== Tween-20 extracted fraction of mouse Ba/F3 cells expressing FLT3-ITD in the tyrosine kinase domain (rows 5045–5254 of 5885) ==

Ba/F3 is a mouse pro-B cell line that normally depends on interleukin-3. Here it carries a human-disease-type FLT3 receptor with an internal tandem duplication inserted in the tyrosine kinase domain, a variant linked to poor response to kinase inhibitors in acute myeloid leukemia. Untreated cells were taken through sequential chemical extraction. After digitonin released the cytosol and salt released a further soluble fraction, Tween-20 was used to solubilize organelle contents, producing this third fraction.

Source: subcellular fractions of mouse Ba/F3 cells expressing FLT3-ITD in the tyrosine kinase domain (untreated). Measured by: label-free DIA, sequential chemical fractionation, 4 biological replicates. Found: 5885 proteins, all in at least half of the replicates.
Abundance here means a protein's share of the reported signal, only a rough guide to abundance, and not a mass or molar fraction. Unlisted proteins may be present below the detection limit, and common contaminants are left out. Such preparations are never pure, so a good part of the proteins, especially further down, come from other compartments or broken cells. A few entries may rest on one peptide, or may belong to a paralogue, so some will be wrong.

5045. B-cell CLL/lymphoma 7 protein family member B (Bcl7b) [Q921K9]  4.1 ppm
5046. Polycomb group RING finger protein 5 (Pcgf5) [Q3UK78]  4.1 ppm
5047. Activating signal cointegrator 1 complex subunit 3 (Ascc3) [E9PZJ8]  4.1 ppm
5048. Zinc finger CCCH-type with G patch domain-containing protein (Zgpat) [Q8VDM1]  4.1 ppm
5049. Interferon-stimulated 20 kDa exonuclease-like 2 (Isg20l2) [Q3U1G5]  4.1 ppm
5050. Nuclear autoantigen Sp-100 (Sp100) [O35892]  4.1 ppm
5051. DNA-dependent protein kinase catalytic subunit (Prkdc) [P97313]  4.1 ppm
5052. Activating signal cointegrator 1 complex subunit 2 (Ascc2) [Q91WR3]  4.1 ppm
5053. 1700017B05Rik  4.1 ppm
5054. DnaJ homolog subfamily B member 14 (Dnajb14) [Q149L6]  4 ppm
5055. Coiled-coil domain-containing protein 186 (Ccdc186) [Q8C9S4]  4 ppm
5056. Band 4.1-like protein 1 (Epb41l1) [Q9Z2H5]  4 ppm
5057. C-type lectin domain family 4 member E (Clec4e) [Q9R0Q8]  4 ppm
5058. Aminopeptidase RNPEPL1 (Rnpepl1) [G5E872]  4 ppm
5059. Piezo-type mechanosensitive ion channel component 1 (Piezo1) [E2JF22]  4 ppm
5060. Periodic tryptophan protein 2 homolog (Pwp2) [Q8BU03]  4 ppm
5061. RAB6A-GEF complex partner protein 2 (Rgp1) [Q8BHT7]  4 ppm
5062. RAD50-interacting protein 1 (Rint1) [Q8BZ36]  4 ppm
5063. DNA repair protein complementing XP-A cells homolog (Xpa) [Q64267]  4 ppm
5064. Wee1-like protein kinase (Wee1) [P47810]  4 ppm
5065. Cytochrome b5 reductase 4 (Cyb5r4) [Q3TDX8]  4 ppm
5066. Rab5 GDP/GTP exchange factor (Rabgef1) [Q9JM13]  4 ppm
5067. Protein FAM91A1 (Fam91a1) [Q3UVG3]  4 ppm
5068. Pyrroline-5-carboxylate reductase 1, mitochondrial (Pycr1) [Q922W5]  4 ppm
5069. Serine/threonine-protein phosphatase 4 regulatory subunit 1 (Ppp4r1) [Q8K2V1]  4 ppm
5070. DNA polymerase beta (Polb) [Q8K409]  4 ppm
5071. Retinoic acid-induced protein 1 (Rai1) [Q61818]  4 ppm
5072. Casein kinase I isoform gamma-3 (Csnk1g3) [Q8C4X2]  4 ppm
5073. General transcription factor IIH subunit 4 (Gtf2h4) [O70422]  4 ppm
5074. Pms1  4 ppm
5075. Cytidine deaminase (Cda) [P56389]  4 ppm
5076. NADH-cytochrome b5 reductase 1 (Cyb5r1) [Q9DB73]  4 ppm
5077. Janus kinase and microtubule-interacting protein 1 (Jakmip1) [Q8BVL9]  3.9 ppm
5078. Clec4a4  3.9 ppm
5079. Ras-like protein family member 10B (Rasl10b) [Q5SSG5]  3.9 ppm
5080. Protein phosphatase 1 regulatory subunit 35 (Ppp1r35) [Q9D8C8]  3.9 ppm
5081. Myeloid-associated differentiation marker (Myadm) [O35682]  3.9 ppm
5082. WD repeat-containing protein 7 (Wdr7) [Q920I9]  3.9 ppm
5083. 3'-5' exoribonuclease HELZ2 (Helz2) [E9QAM5]  3.9 ppm
5084. Fanconi anemia group J protein homolog (Brip1) [Q5SXJ3]  3.9 ppm
5085. TRAF3-interacting JNK-activating modulator (Traf3ip3) [Q8C0G2]  3.9 ppm
5086. Alpha/beta hydrolase domain-containing protein 17A (Abhd17a) [Q99JW1]  3.9 ppm
5087. WD repeat-containing protein 37 (Wdr37) [Q8CBE3]  3.9 ppm
5088. DDB1- and CUL4-associated factor 13 (Dcaf13) [Q6PAC3]  3.9 ppm
5089. DET1- and DDB1-associated protein 1 (Dda1) [Q9D9Z5]  3.9 ppm
5090. Phosphatidylserine lipase ABHD16A (Abhd16a) [Q9Z1Q2]  3.9 ppm
5091. E3 ubiquitin-protein ligase TRIM58 (Trim58) [Q5NCC9]  3.9 ppm
5092. Protein diaphanous homolog 2 (Diaph2) [O70566]  3.9 ppm
5093. Tumor necrosis factor ligand superfamily member 9 (Tnfsf9) [P41274]  3.9 ppm
5094. Fidgetin-like protein 1 (Fignl1) [Q8BPY9]  3.9 ppm
5095. Caspase-9 (Casp9) [Q8C3Q9]  3.9 ppm
5096. Motile sperm domain-containing protein 2 (Mospd2) [Q9CWP6]  3.9 ppm
5097. Atad3  3.8 ppm
5098. Erythroid transcription factor (Gata1) [P17679]  3.8 ppm
5099. Probable helicase with zinc finger domain (Helz) [Q6DFV5]  3.8 ppm
5100. 9430015G10Rik  3.8 ppm
5101. Mitochondrial import receptor subunit TOM6 homolog (Tomm6) [Q9CQN3]  3.8 ppm
5102. Forkhead box protein O3 (Foxo3) [Q9WVH4]  3.8 ppm
5103. Cell adhesion molecule CEACAM1 (Ceacam1) [P31809]  3.8 ppm
5104. EH domain-binding protein 1-like protein 1 (Ehbp1l1) [Q99MS7]  3.8 ppm
5105. Actin-histidine N-methyltransferase (Setd3) [Q91WC0]  3.8 ppm
5106. Metallo-beta-lactamase domain-containing protein 1 (Mblac1) [Q8BWY4]  3.8 ppm
5107. SOSS complex subunit C (Inip) [Q3TXT3]  3.8 ppm
5108. Alpha-N-acetyl-neuraminyl-2,3-beta-galactosyl-1,3-N-acetyl-galactosaminide alpha-2,6-sialyltransferase (St6galnac4) [Q9R2B6]  3.8 ppm
5109. Protein YIPF6 (Yipf6) [Q8BR70]  3.8 ppm
5110. Diacylglycerol kinase gamma (Dgkg) [Q91WG7]  3.8 ppm
5111. E3 ubiquitin-protein ligase RNF167 (Rnf167) [Q91XF4]  3.8 ppm
5112. Mediator of RNA polymerase II transcription subunit 22 (Med22) [Q62276]  3.8 ppm
5113. Galactosylgalactosylxylosylprotein 3-beta-glucuronosyltransferase 3 (B3gat3) [P58158]  3.8 ppm
5114. NF-kappa-B essential modulator (Ikbkg) [O88522]  3.7 ppm
5115. Nipped-B-like protein (Nipbl) [Q6KCD5]  3.7 ppm
5116. 5730455P16Rik  3.7 ppm
5117. MAP kinase-activated protein kinase 2 (Mapkapk2) [P49138]  3.7 ppm
5118. Monocarboxylate transporter 7 (Slc16a6) [B1AT66]  3.7 ppm
5119. Transcription factor Sp3 (Sp3) [O70494]  3.7 ppm
5120. Arginine/serine-rich protein 1 (Rsrp1) [Q3UC65]  3.7 ppm
5121. Acyl-coenzyme A thioesterase THEM4 (Them4) [Q3UUI3]  3.7 ppm
5122. Zinc finger and BTB domain-containing protein 7A (Zbtb7a) [O88939]  3.7 ppm
5123. RAB11-binding protein RELCH (Relch) [Q148V7]  3.7 ppm
5124. Mortality factor 4-like protein 1 (Morf4l1) [P60762]  3.7 ppm
5125. ATP-dependent RNA helicase DHX30 (Dhx30) [Q99PU8]  3.7 ppm
5126. Histone acetyltransferase p300 (Ep300) [B2RWS6]  3.7 ppm
5127. Pseudouridylate synthase RPUSD4, mitochondrial (Rpusd4) [Q9CWX4]  3.7 ppm
5128. Probable ATP-dependent RNA helicase DHX34 (Dhx34) [Q9DBV3]  3.7 ppm
5129. Short-chain dehydrogenase/reductase family 42E member 1 (Sdr42e1) [Q9D665]  3.7 ppm
5130. Sorting nexin-13 (Snx13) [Q6PHS6]  3.7 ppm
5131. Transmembrane protein 179B (Tmem179b) [Q9CY24]  3.7 ppm
5132. PAX-interacting protein 1 (Paxip1) [Q6NZQ4]  3.6 ppm
5133. Tight junction protein ZO-3 (Tjp3) [Q9QXY1]  3.6 ppm
5134. Homer protein homolog 3 (Homer3) [Q99JP6]  3.6 ppm
5135. Protein FRA10AC1 homolog (Fra10ac1) [Q8BP78]  3.6 ppm
5136. TNF receptor-associated factor 6 (Traf6) [P70196]  3.6 ppm
5137. Cyclin-L2 (Ccnl2) [Q9JJA7]  3.6 ppm
5138. DNA-directed RNA polymerase III subunit RPC3 (Polr3c) [Q9D483]  3.6 ppm
5139. Epiplakin (Eppk1) [Q8R0W0]  3.6 ppm
5140. Splicing factor Cactin (Cactin) [Q9CS00]  3.6 ppm
5141. Transcription initiation factor TFIID subunit 11 (Taf11) [Q99JX1]  3.6 ppm
5142. NADH dehydrogenase [ubiquinone] 1 alpha subcomplex subunit 13 (Ndufa13) [Q9ERS2]  3.6 ppm
5143. Dhx37  3.6 ppm
5144. E3 ubiquitin-protein ligase PPP1R11 (Ppp1r11) [Q8K1L5]  3.6 ppm
5145. U3 small nucleolar RNA-associated protein 14 homolog A (Utp14a) [Q640M1]  3.6 ppm
5146. Differentially expressed in FDCP 8 (Def8) [Q99J78]  3.5 ppm
5147. Mitochondrial chaperone BCS1 (Bcs1l) [Q9CZP5]  3.5 ppm
5148. Protein wntless homolog (Wls) [Q6DID7]  3.5 ppm
5149. Golgi apparatus membrane protein TVP23 homolog B (Tvp23b) [Q9D8T4]  3.5 ppm
5150. Presenilin-2 (Psen2) [Q61144]  3.5 ppm
5151. Protein SPT2 homolog (Spty2d1) [Q68FG3]  3.5 ppm
5152. Bromodomain-containing protein 7 (Brd7) [O88665]  3.5 ppm
5153. Man(5)GlcNAc(2)-PP-dolichol translocation protein RFT1 (Rft1) [Q8C3B8]  3.5 ppm
5154. G patch domain-containing protein 1 (Gpatch1) [Q9DBM1]  3.5 ppm
5155. Mitochondrial ribosome-associated GTPase 1 (Mtg1) [Q8R2R6]  3.5 ppm
5156. tRNA N(3)-cytidine methyltransferase METTL6 (Mettl6) [Q8BVH9]  3.5 ppm
5157. E3 SUMO-protein ligase PIAS2 (Pias2) [Q8C5D8]  3.5 ppm
5158. TBC1 domain family member 24 (Tbc1d24) [Q3UUG6]  3.5 ppm
5159. Coilin (Coil) [Q5SU73]  3.5 ppm
5160. Zfp384  3.5 ppm
5161. Probable RNA polymerase II nuclear localization protein SLC7A6OS (Slc7a6os) [Q7TPE5]  3.5 ppm
5162. Equilibrative nucleoside transporter 2 (Slc29a2) [Q61672]  3.5 ppm
5163. 1810022K09Rik  3.5 ppm
5164. Predicted gene, 49416 (Gm49416)  3.5 ppm
5165. Ribosomal protein S6 kinase beta-2 (Rps6kb2) [Q9Z1M4]  3.5 ppm
5166. Sptbn2  3.5 ppm
5167. Metal cation symporter ZIP14 (Slc39a14) [Q75N73]  3.4 ppm
5168. NACHT domain- and WD repeat-containing protein 1 (Nwd1) [A6H603]  3.4 ppm
5169. YEATS domain-containing protein 4 (Yeats4) [Q9CR11]  3.4 ppm
5170. Ras association domain-containing protein 2 (Rassf2) [Q8BMS9]  3.4 ppm
5171. E3 ubiquitin-protein ligase HECTD3 (Hectd3) [Q3U487]  3.4 ppm
5172. N-acetyl-D-glucosamine kinase (Nagk) [Q9QZ08]  3.4 ppm
5173. Golgi integral membrane protein 4 (Golim4) [Q8BXA1]  3.4 ppm
5174. Aldoart2  3.4 ppm
5175. Receptor activity-modifying protein 1 (Ramp1) [Q9WTJ5]  3.4 ppm
5176. Dual specificity protein kinase CLK2 (Clk2) [O35491]  3.4 ppm
5177. Bifunctional apoptosis regulator (Bfar) [Q8R079]  3.4 ppm
5178. Mitochondrial import inner membrane translocase subunit Tim22 (Timm22) [Q9CQ85]  3.4 ppm
5179. AP-5 complex subunit zeta-1 (Ap5z1) [Q3U829]  3.4 ppm
5180. DNA replication complex GINS protein PSF3 (Gins3) [Q9CY94]  3.4 ppm
5181. Probable ATP-dependent RNA helicase DHX40 (Dhx40) [Q6PE54]  3.4 ppm
5182. Protein spinster homolog 3 (Spns3) [Q9D232]  3.4 ppm
5183. Ubiquitin carboxyl-terminal hydrolase 16 (Usp16) [Q99LG0]  3.4 ppm
5184. Lilrb3  3.4 ppm
5185. Transmembrane 4 L6 family member 4 (Tm4sf4) [Q91XD3]  3.4 ppm
5186. Condensin-2 complex subunit D3 (Ncapd3) [Q6ZQK0]  3.3 ppm
5187. N-acetylglucosaminyl-phosphatidylinositol de-N-acetylase (Pigl) [Q5SX19]  3.3 ppm
5188. MAU2 chromatid cohesion factor homolog (Mau2) [Q9D2X5]  3.3 ppm
5189. Trafficking protein particle complex subunit 9 (Trappc9) [Q3U0M1]  3.3 ppm
5190. Small ribosomal subunit protein mS37 (Chchd1) [Q9CQA6]  3.3 ppm
5191. tRNA-splicing endonuclease subunit Sen2 (Tsen2) [Q6P7W5]  3.3 ppm
5192. Transcription factor IIIB 90 kDa subunit (Brf1) [Q8CFK2]  3.3 ppm
5193. Ras-related protein Rab-2B (Rab2b) [P59279]  3.3 ppm
5194. Coiled-coil domain-containing protein 69 (Ccdc69) [Q3TCJ8]  3.3 ppm
5195. RNA-binding protein NOB1 (Nob1) [Q8BW10]  3.3 ppm
5196. Protein zyg-11 homolog B (Zyg11b) [Q3UFS0]  3.3 ppm
5197. Proline-rich AKT1 substrate 1 (Akt1s1) [Q9D1F4]  3.3 ppm
5198. Rho GTPase-activating protein 29 (Arhgap29) [Q8CGF1]  3.3 ppm
5199. Protein MMS22-like (Mms22l) [B1AUR6]  3.3 ppm
5200. Nuclear receptor coactivator 2 (Ncoa2) [Q61026]  3.3 ppm
5201. E3 ubiquitin-protein ligase RNF123 (Rnf123) [Q5XPI3]  3.3 ppm
5202. 1-acyl-sn-glycerol-3-phosphate acyltransferase epsilon (Agpat5) [Q9D1E8]  3.3 ppm
5203. Tubulin gamma-1 chain (Tubg1) [P83887]  3.3 ppm
5204. Kelch-like protein 9 (Klhl9) [Q6ZPT1]  3.2 ppm
5205. Dihydropyrimidinase-related protein 4 (Dpysl4) [O35098]  3.2 ppm
5206. U3 small nucleolar RNA-associated protein NOL7 (Nol7) [Q9D7Z3]  3.2 ppm
5207. Sialomucin core protein 24 (Cd164) [Q9R0L9]  3.2 ppm
5208. Metallophosphoesterase 1 (Mppe1) [Q80XL7]  3.2 ppm
5209. H(+)/Cl(-) exchange transporter 6 (Clcn6) [O35454]  3.2 ppm
5210. HEAT repeat-containing protein 5A (Heatr5a) [Q5PRF0]  3.2 ppm
5211. E3 ubiquitin-protein ligase DTX3L (Dtx3l) [Q3UIR3]  3.2 ppm
5212. MLX-interacting protein (Mlxip) [Q2VPU4]  3.2 ppm
5213. Target of rapamycin complex subunit LST8 (Mlst8) [Q9DCJ1]  3.2 ppm
5214. Acetyl-CoA carboxylase 2 (Acacb) [E9Q4Z2]  3.2 ppm
5215. Disheveled-associated activator of morphogenesis 1 (Daam1) [Q8BPM0]  3.2 ppm
5216. E3 SUMO-protein ligase PIAS1 (Pias1) [O88907]  3.2 ppm
5217. Disks large homolog 5 (Dlg5) [E9Q9R9]  3.2 ppm
5218. Tyrosine-protein kinase ABL2 (Abl2) [Q4JIM5]  3.2 ppm
5219. Complement C1r-A subcomponent (C1ra) [Q8CG16]  3.2 ppm
5220. Serine/threonine-protein kinase 3 (Stk3) [Q9JI10]  3.2 ppm
5221. Peroxisomal targeting signal 2 receptor (Pex7) [P97865]  3.2 ppm
5222. Myosin-7B (Myh7b) [A2AQP0]  3.2 ppm
5223. 4933434E20Rik  3.2 ppm
5224. Transcription initiation factor TFIID subunit 6 (Taf6) [Q62311]  3.2 ppm
5225. HAUS augmin-like complex subunit 4 (Haus4) [Q8BFT2]  3.1 ppm
5226. AP-4 complex subunit mu-1 (Ap4m1) [Q9JKC7]  3.1 ppm
5227. Protein LTV1 homolog (Ltv1) [Q6NSQ7]  3.1 ppm
5228. Zinc finger protein 771 (Znf771) [Q8BJ90]  3.1 ppm
5229. DNA fragmentation factor subunit beta (Dffb) [O54788]  3.1 ppm
5230. Methyl-CpG-binding protein 2 (Mecp2) [Q9Z2D6]  3.1 ppm
5231. Serine/threonine-protein kinase D2 (Prkd2) [Q8BZ03]  3.1 ppm
5232. CCAAT/enhancer-binding protein epsilon (Cebpe) [Q6PZD9]  3.1 ppm
5233. 26S proteasome non-ATPase regulatory subunit 10 (Psmd10) [Q9Z2X2]  3.1 ppm
5234. Tfap4  3.1 ppm
5235. E3 ubiquitin-protein ligase rififylin (Rffl) [Q6ZQM0]  3.1 ppm
5236. Vasoactive intestinal polypeptide receptor 2 (Vipr2) [P41588]  3.1 ppm
5237. Dual specificity mitogen-activated protein kinase kinase 7 (Map2k7) [Q8CE90]  3.1 ppm
5238. Serine/threonine-protein kinase 16 (Stk16) [O88697]  3.1 ppm
5239. Ttc37  3.1 ppm
5240. CKLF-like MARVEL transmembrane domain-containing protein 6 (Cmtm6) [Q9CZ69]  3.1 ppm
5241. Inhibitor of nuclear factor kappa-B kinase subunit alpha (Chuk) [Q60680]  3.1 ppm
5242. DNA (cytosine-5)-methyltransferase 3A (Dnmt3a) [O88508]  3.1 ppm
5243. Microtubule nucleation factor SSNA1 (Ssna1) [Q9JJ94]  3.1 ppm
5244. Smim4  3.1 ppm
5245. Rho GTPase-activating protein 18 (Arhgap18) [Q8K0Q5]  3.1 ppm
5246. Ketosamine-3-kinase (Fn3krp) [Q8K274]  3.1 ppm
5247. Cell death regulator Aven (Aven) [Q9D9K3]  3.1 ppm
5248. Apoptosis regulatory protein Siva (Siva1) [O54926]  3.1 ppm
5249. Protein FAM78B (Fam78b) [Q8BQN5]  3.1 ppm
5250. Sodium-dependent phosphate transporter 2 (Slc20a2) [Q80UP8]  3 ppm
5251. DNA-directed RNA polymerase II subunit GRINL1A (Polr2m) [Q6P6I6]  3 ppm
5252. Elongator complex protein 6 (Elp6) [Q8BK75]  3 ppm
5253. Ryanodine receptor 2 (Ryr2) [E9Q401]  3 ppm
5254. Cyclin-dependent kinase 2-associated protein 1 (Cdk2ap1) [O35207]  3 ppm